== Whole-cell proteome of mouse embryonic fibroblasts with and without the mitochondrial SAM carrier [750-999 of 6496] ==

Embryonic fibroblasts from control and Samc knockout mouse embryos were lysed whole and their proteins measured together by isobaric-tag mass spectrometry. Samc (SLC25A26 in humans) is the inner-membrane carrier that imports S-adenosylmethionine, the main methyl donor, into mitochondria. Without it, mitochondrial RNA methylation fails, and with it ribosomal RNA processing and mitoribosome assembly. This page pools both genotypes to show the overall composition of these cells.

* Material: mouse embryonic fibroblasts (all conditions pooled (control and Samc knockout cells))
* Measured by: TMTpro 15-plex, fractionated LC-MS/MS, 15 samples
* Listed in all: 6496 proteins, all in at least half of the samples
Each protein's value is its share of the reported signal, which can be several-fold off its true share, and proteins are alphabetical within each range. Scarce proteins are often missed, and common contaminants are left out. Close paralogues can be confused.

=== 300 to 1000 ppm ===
* Aco1
* Adss2
* Agps
* Aldh7a1
* Anapc1
* Atl3
* Atp5pd
* Bag6
* Cacybp
* Capn1
* Capzb
* Cat
* Csrp1
* Cul3
* Ddah1
* Ddx42
* Ddx6
* Dld
* Dnaja1
* Elavl1
* Eloc
* Fmr1
* Galnt2
* Gapvd1
* Gfm1
* Gm49804
* Gsto1
* Gtpbp4
* Hp1bp3
* Hspa1b/Hspa1a
* Larp7
* Lman1
* Luc7l2
* Lyar
* Mtdh
* Myo9b
* Nisch
* Nolc1
* Nucb1
* P4ha2
* Park7
* Pdia6
* Pdxdc1
* Pfkl
* Pgm1
* Phb1
* Ppp6r3
* Prkar1a
* Prpf3
* Psma3
* Psmc4
* Psmd5
* Puf60
* Rb1cc1
* Rfc1
* Rhoc
* Rpa1
* Rpl11
* Rps13
* Rps5
* Sec24d
* Srm
* Srpra
* Stat3
* Tardbp
* Tmx3
* Trip11
* Ugp2
* Uhrf1
* Umps
* Vat1
* Wdhd1
* Zpr1

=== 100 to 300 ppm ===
* Aacs
* Acat1
* Actr1a
* Adk
* Adnp
* Aifm1
* Akr1b1
* Alyref
* Anxa4
* Anxa7
* Ap1b1
* Ap3d1
* Apeh
* Api5
* Aprt
* Aqr
* Arhgap1
* Asah1
* Blvra
* Cast
* Cbx5
* Ccar2
* Cd109
* Cenpe
* Cip2a
* Clic4
* Cops3
* Cpne3
* Cpsf2
* Crnkl1
* Ctbp2
* Ctsb
* Cul5
* Cul7
* Dbnl
* Ddx19a
* Ddx39a
* Dhx29
* Dhx30
* Dhx38
* Dnajc2
* Dnajc7
* Dnajc8
* Dnttip2
* Dstn
* Eif4a3
* Emc1
* Ephx1
* Eps15l1
* Erp44
* Esf1
* Etfb
* Exosc10
* Fdps
* Fen1
* Fhl2
* Fkbp5
* Ftsj3
* Fubp3
* Gcc2
* Gdi1
* Gnl3
* Golga3
* Gss
* Gusb
* Hdac1
* Hgs
* Hip1
* Hnrnpa0
* Hnrnpll
* Idh3b
* Igf2bp1
* Ik
* Iqgap3
* Itga5
* Itpr3
* Kank2
* Kif15
* Kpna2
* Larp4
* Lbr
* Letm1
* Lrpap1
* Lrrc59
* Ltn1
* Luc7l3
* Manf
* Mat2a
* Mrc2
* Mrto4
* Mtap
* Nans
* Ndufs1
* Nploc4
* Nqo1
* Nudcd1
* Nup88
* Nvl
* Obsl1
* Opa1
* Oxct1
* Pgm2
* Picalm
* Plcb3
* Plod1
* Plod3
* Pmpca
* Pola1
* Poldip3
* Por
* Prmt5
* Prpf19
* Prpf4
* Pspc1
* Pum3
* Rab14
* Raly
* Ranbp1
* Rap1gds1
* Rbm25
* Rock1
* Rpl13
* Rpl14
* Rpl21
* Rpl32
* Rpl9
* Rps12
* Rps18
* Rsu1
* RTRAF
* Scpep1
* Scrib
* Sec13
* Sec23ip
* Sec63
* Sh3kbp1
* Sh3pxd2b
* Sltm
* Smu1
* Snrpa
* Snrpa1
* Snrpd2
* Snx6
* Sod1
* Srsf3
* Stag2
* Stam
* Stmn1
* Stt3a
* Stub1
* Syne1
* Thoc2
* Timm44
* Tjp2
* Tmtc3
* Tra2b
* Trrap
* Tsr1
* Twf1
* Txlna
* Uap1l1
* Ubap2
* Ubap2l
* Ube3a
* Ubr5
* Usp4
* Vdac2
* Vwa5a
* Vwa8
* Washc5
* Wdr43
* Xrcc5
* Xrn1
* Ybx3
* Zc3h15
* Zfr
* Zw10